Protein content of human subcutaneous white adipose tissue from a steatotic liver disease cohort (rows 1–201 of 5641)

Subcutaneous abdominal white adipose tissue was sampled from adults in a study of metabolic dysfunction-associated steatotic liver disease (MASLD), to examine how fat tissue relates to liver disease and plasma proteins. The tissue was lysed, digested and measured by data-independent acquisition mass spectrometry against an adipose-specific spectral library. Samples from the whole cohort are combined here.

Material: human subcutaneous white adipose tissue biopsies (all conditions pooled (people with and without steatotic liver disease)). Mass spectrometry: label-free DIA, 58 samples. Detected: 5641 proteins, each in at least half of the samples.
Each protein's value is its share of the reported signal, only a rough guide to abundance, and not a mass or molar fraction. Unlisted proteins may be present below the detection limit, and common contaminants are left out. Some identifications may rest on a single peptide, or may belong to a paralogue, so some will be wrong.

- HBA1 – Hemoglobin subunit alpha | 64000 ppm
- HBB – Hemoglobin subunit beta | 64000 ppm
- VIM – Vimentin | 36000 ppm
- ALB – Albumin | 35000 ppm
- DCN – Decorin | 13000 ppm
- PLIN4 – Perilipin-4 | 12000 ppm
- ANXA2 – Annexin A2 | 11000 ppm
- FABP4 – Fatty acid-binding protein, adipocyte | 9800 ppm
- APOA1 – Apolipoprotein A-I | 9700 ppm
- H4C1 – Histone H4 | 9600 ppm
- IGHG1 – Immunoglobulin heavy constant gamma 1 | 9100 ppm
- COL1A2 – Collagen alpha-2(I) chain | 8900 ppm
- ACTG1 – Actin, cytoplasmic 2 | 8000 ppm
- H2BC11/H2BC21 – Histone H2B type 1-J | 8000 ppm
- CA1 – Carbonic anhydrase 1 | 7400 ppm
- H2AC6 – Histone H2A type 1-C | 7100 ppm
- COL6A3 – Collagen alpha-3(VI) chain | 7000 ppm
- APOA2 – Apolipoprotein A-II | 6800 ppm
- LGALS1 – Galectin-1 | 6600 ppm
- COL6A2 – Collagen alpha-2(VI) chain | 6500 ppm
- IGKC – Immunoglobulin kappa constant | 6500 ppm
- S100A6 – Protein S100-A6 | 6300 ppm
- COL3A1 – Collagen alpha-1(III) chain | 6100 ppm
- LUM – Lumican | 6100 ppm
- FGG – Fibrinogen gamma chain | 6000 ppm
- CAVIN1 – Caveolae-associated protein 1 | 5800 ppm
- COL1A1 – Collagen alpha-1(I) chain | 5700 ppm
- OGN – Mimecan | 5700 ppm
- SERPINA1 – Alpha-1-antitrypsin | 5600 ppm
- H1-3 – Histone H1.3 | 5500 ppm
- HPX – Hemopexin | 5200 ppm
- AOC3 – Amine oxidase [copper-containing] 3 | 5100 ppm
- RPS27A – Ubiquitin-ribosomal protein eS31 fusion protein | 4800 ppm
- S100A10 – Protein S100-A10 | 4600 ppm
- HP – Haptoglobin | 4600 ppm
- PLIN1 – Perilipin-1 | 4600 ppm
- ACTBL2 – Beta-actin-like protein 2 | 4200 ppm
- LMNA – Prelamin-A/C | 3900 ppm
- HBD – Hemoglobin subunit delta | 3800 ppm
- CRYAB – Alpha-crystallin B chain | 3800 ppm
- PRDX6 – Peroxiredoxin-6 | 3700 ppm
- AHNAK – Neuroblast differentiation-associated protein AHNAK | 3600 ppm
- TF – Serotransferrin | 3600 ppm
- H3C15 – Histone H3.2 | 3600 ppm
- EHD2 – EH domain-containing protein 2 | 3500 ppm
- ANXA1 – Annexin A1 | 3300 ppm
- FGB – Fibrinogen beta chain | 3200 ppm
- HSPB1 – Heat shock protein beta-1 | 3100 ppm
- PRDX2 – Peroxiredoxin-2 | 3100 ppm
- SFN – 14-3-3 protein sigma | 3100 ppm
- HSPA6 – Heat shock 70 kDa protein 6 | 3100 ppm
- ANXA5 – Annexin A5 | 3000 ppm
- COL6A1 – Collagen alpha-1(VI) chain | 2800 ppm
- IGLC2 – Immunoglobulin lambda constant 2 | 2700 ppm
- TMSB4X – Thymosin beta-4 | 2600 ppm
- FGA – Fibrinogen alpha chain | 2600 ppm
- IGHG2 – Immunoglobulin heavy constant gamma 2 | 2500 ppm
- FAT4 – Protocadherin Fat 4 | 2400 ppm, seen in 53 of 58
- MYL6 – Myosin light polypeptide 6 | 2400 ppm
- ORM1 – Alpha-1-acid glycoprotein 1 | 2300 ppm
- ALDOA – Fructose-bisphosphate aldolase A | 2300 ppm
- IGHA1 – Immunoglobulin heavy constant alpha 1 | 2200 ppm
- BLVRB – Flavin reductase (NADPH) | 2200 ppm
- MDH1 – Malate dehydrogenase, cytoplasmic | 2200 ppm
- TUBA1B – Tubulin alpha-1B chain | 2200 ppm
- CD36 – Platelet glycoprotein 4 | 2100 ppm
- CAVIN3 – Caveolae-associated protein 3 | 2100 ppm
- PPIA – Peptidyl-prolyl cis-trans isomerase A | 2000 ppm
- CALM1/CALM2/CALM3 – Calmodulin-1 | 2000 ppm
- ATP5F1B – ATP synthase F(1) complex subunit beta, mitochondrial | 1900 ppm
- APOC3 – Apolipoprotein C-III | 1900 ppm
- ATP5F1A – ATP synthase F(1) complex subunit alpha, mitochondrial | 1900 ppm
- COL4A2 – Collagen alpha-2(IV) chain | 1800 ppm
- GHDC – GH3 domain-containing protein | 1800 ppm, seen in 56 of 58
- HERC1 – Probable E3 ubiquitin-protein ligase HERC1 | 1800 ppm, seen in 52 of 58
- GSN – Gelsolin | 1700 ppm
- ANXA6 – Annexin A6 | 1700 ppm
- ADH1C – Alcohol dehydrogenase 1C | 1700 ppm
- H1-4 – Histone H1.4 | 1700 ppm
- PRELP – Prolargin | 1700 ppm
- S100A4 – Protein S100-A4 | 1700 ppm
- BGN – Biglycan | 1600 ppm
- PFN1 – Profilin-1 | 1600 ppm
- GAPDH – Glyceraldehyde-3-phosphate dehydrogenase | 1600 ppm
- PEBP1 – Phosphatidylethanolamine-binding protein 1 | 1600 ppm
- GPD1 – Glycerol-3-phosphate dehydrogenase [NAD(+)], cytoplasmic | 1500 ppm
- MSN – Moesin | 1500 ppm
- FHL1 – Four and a half LIM domains protein 1 | 1500 ppm
- ALDH2 – Aldehyde dehydrogenase, mitochondrial | 1500 ppm
- CES1 – Liver carboxylesterase 1 | 1500 ppm
- YWHAB – 14-3-3 protein beta/alpha | 1500 ppm
- TPM3 – Tropomyosin alpha-3 chain | 1500 ppm
- CAV1 – Caveolin-1 | 1500 ppm
- MAP2K5 – Dual specificity mitogen-activated protein kinase kinase 5 | 1400 ppm, seen in 51 of 58
- CA2 – Carbonic anhydrase 2 | 1400 ppm
- IGHA2 – Immunoglobulin heavy constant alpha 2 | 1400 ppm
- A2M – Alpha-2-macroglobulin | 1400 ppm
- AKR1D1 – Aldo-keto reductase family 1 member D1 | 1400 ppm
- RNMT – mRNA cap guanine-N(7) methyltransferase | 1400 ppm, seen in 43 of 58
- HSP90AB1 – Heat shock protein HSP 90-beta | 1400 ppm
- ATAD3C – ATPase family AAA domain-containing protein 3C | 1300 ppm, seen in 57 of 58
- EEF1A1 – Elongation factor 1-alpha 1 | 1300 ppm
- CAT – Catalase | 1300 ppm
- LDHB – L-lactate dehydrogenase B chain | 1300 ppm
- LAMC1 – Laminin subunit gamma-1 | 1300 ppm
- PGK1 – Phosphoglycerate kinase 1 | 1200 ppm
- FLNA – Filamin-A | 1200 ppm
- HSPA8 – Heat shock cognate 71 kDa protein | 1200 ppm
- HSPG2 – Basement membrane-specific heparan sulfate proteoglycan core protein | 1200 ppm
- TUBB4B – Tubulin beta-4B chain | 1200 ppm
- LDHA – L-lactate dehydrogenase A chain | 1200 ppm
- SOD1 – Superoxide dismutase [Cu-Zn] | 1200 ppm
- TKT – Transketolase | 1100 ppm
- SPTAN1 – Spectrin alpha chain, non-erythrocytic 1 | 1100 ppm
- VCL – Vinculin | 1100 ppm
- LASP1 – LIM and SH3 domain protein 1 | 1100 ppm
- FBN1 – Fibrillin-1 | 1100 ppm
- MAPK9 – Mitogen-activated protein kinase 9 | 1100 ppm
- MCAM – Cell surface glycoprotein MUC18 | 1100 ppm
- ENO1 – Alpha-enolase | 1000 ppm
- CAVIN2 – Caveolae-associated protein 2 | 1000 ppm
- ADIRF – Adipogenesis regulatory factor | 1000 ppm
- SERPINA3 – Alpha-1-antichymotrypsin | 990 ppm
- MCM7 – DNA replication licensing factor MCM7 | 980 ppm, seen in 43 of 58
- UGP2 – UTP--glucose-1-phosphate uridylyltransferase | 970 ppm
- TPM4 – Tropomyosin alpha-4 chain | 960 ppm
- S100A11 – Protein S100-A11 | 960 ppm
- GNB2 – Guanine nucleotide-binding protein G(I)/G(S)/G(T) subunit beta-2 | 960 ppm
- APOA4 – Apolipoprotein A-IV | 960 ppm
- CFL1 – Cofilin-1 | 950 ppm
- IGHM – Immunoglobulin heavy constant mu | 940 ppm
- PGK2 – Phosphoglycerate kinase 2 | 940 ppm, seen in 45 of 58
- IGKV2D-29 – Immunoglobulin kappa variable 2D-29 | 930 ppm
- YWHAG – 14-3-3 protein gamma | 930 ppm
- SELENBP1 – Methanethiol oxidase | 920 ppm
- MYH9 – Myosin-9 | 890 ppm
- PRDX1 – Peroxiredoxin-1 | 890 ppm
- HSP90B1 – Endoplasmin | 880 ppm
- P4HB – Protein disulfide-isomerase | 870 ppm
- NGRN – Neugrin | 870 ppm, seen in 44 of 58
- H2BC5/H2BC18/H2BC9/… – Histone H2B type 1-D | 870 ppm
- APOH – Beta-2-glycoprotein 1 | 850 ppm
- MYO1C – Unconventional myosin-Ic | 850 ppm
- LAMB2 – Laminin subunit beta-2 | 840 ppm
- PDIA3 – Protein disulfide-isomerase A3 | 830 ppm
- FN1 – Fibronectin | 830 ppm
- DBI – Acyl-CoA-binding protein | 830 ppm
- YWHAE – 14-3-3 protein epsilon | 820 ppm
- MYL1 – Myosin light chain 1/3, skeletal muscle isoform | 820 ppm
- C3 – Complement C3 | 810 ppm
- CSTB – Cystatin-B | 800 ppm
- ADH1B – All-trans-retinol dehydrogenase [NAD(+)] ADH1B | 800 ppm
- ITGB1 – Integrin beta-1 | 800 ppm
- PRDX3 – Thioredoxin-dependent peroxide reductase, mitochondrial | 800 ppm
- AHSG – Alpha-2-HS-glycoprotein | 780 ppm
- CTSD – Cathepsin D | 780 ppm
- SPTBN1 – Spectrin beta chain, non-erythrocytic 1 | 780 ppm
- LIPE – Hormone-sensitive lipase | 770 ppm
- KATNAL2 – Katanin p60 ATPase-containing subunit A-like 2 | 740 ppm
- HSPE1 – 10 kDa heat shock protein, mitochondrial | 740 ppm
- CLU – Clusterin | 730 ppm
- YWHAZ – 14-3-3 protein zeta/delta | 730 ppm
- KRT20 – Keratin, type I cytoskeletal 20 | 730 ppm, seen in 55 of 58
- COL2A1 – Collagen alpha-1(II) chain | 720 ppm
- CALR – Calreticulin | 720 ppm
- TPM2 – Tropomyosin beta chain | 720 ppm
- HADHB – Trifunctional enzyme subunit beta, mitochondrial | 710 ppm
- SOD2 – Superoxide dismutase [Mn], mitochondrial | 710 ppm
- NID1 – Nidogen-1 | 710 ppm
- HSF1 – Heat shock factor protein 1 | 700 ppm, seen in 57 of 58
- IDH1 – Isocitrate dehydrogenase [NADP] cytoplasmic | 700 ppm
- IGKV3D-11/IGKV3-11 – Immunoglobulin kappa variable 3D-11 | 700 ppm
- H1-0 – Histone H1.0 | 700 ppm
- LGALS3 – Galectin-3 | 690 ppm
- SNCG – Gamma-synuclein | 670 ppm
- SLC4A1 – Band 3 anion transport protein | 670 ppm
- COL5A3 – Collagen alpha-3(V) chain | 670 ppm
- CYB5R3 – NADH-cytochrome b5 reductase 3 | 670 ppm
- ACAA2 – 3-ketoacyl-CoA thiolase, mitochondrial | 660 ppm
- TAGLN2 – Transgelin-2 | 660 ppm
- COL15A1 – Collagen alpha-1(XV) chain | 660 ppm
- NID2 – Nidogen-2 | 650 ppm
- HSPA1A/HSPA1B – Heat shock 70 kDa protein 1A | 650 ppm
- FABP5 – Fatty acid-binding protein 5 | 640 ppm
- PRR12 – Proline-rich protein 12 | 630 ppm, seen in 54 of 58
- TPI1 – Triosephosphate isomerase | 630 ppm
- MYL12B/MYL12A – Myosin regulatory light chain 12B | 630 ppm
- CALD1 – Caldesmon | 620 ppm
- GPX1 – Glutathione peroxidase 1 | 620 ppm
- TXN – Thioredoxin | 620 ppm
- IGHG4 – Immunoglobulin heavy constant gamma 4 | 620 ppm
- LAMA4 – Laminin subunit alpha-4 | 610 ppm
- A1BG – Alpha-1B-glycoprotein | 610 ppm
- STXBP5 – Syntaxin-binding protein 5 | 610 ppm, seen in 57 of 58
- LRRC31 – Leucine-rich repeat-containing protein 31 | 610 ppm, seen in 54 of 58
- TUBB – Tubulin beta chain | 610 ppm
- PARK7 – Parkinson disease protein 7 | 600 ppm
- IGKV3D-20 – Immunoglobulin kappa variable 3D-20 | 600 ppm
- EPHX1 – Epoxide hydrolase 1 | 600 ppm
- PSAP – Prosaposin | 600 ppm
- IGHV3-73 – Immunoglobulin heavy variable 3-73 | 590 ppm

Adipocyte lipid-droplet and lipid-handling proteins (PLIN1, PLIN4, FABP4), the caveolar protein CAVIN1 and the adipocyte amine oxidase AOC3 appear alongside extracellular matrix components such as collagens I, III and VI, decorin, lumican and mimecan. Hemoglobin, albumin, apolipoproteins and carbonic anhydrase 1 rank very high, because adipose tissue is well vascularised and its cells contain relatively little protein, so blood contributes a large part of the signal.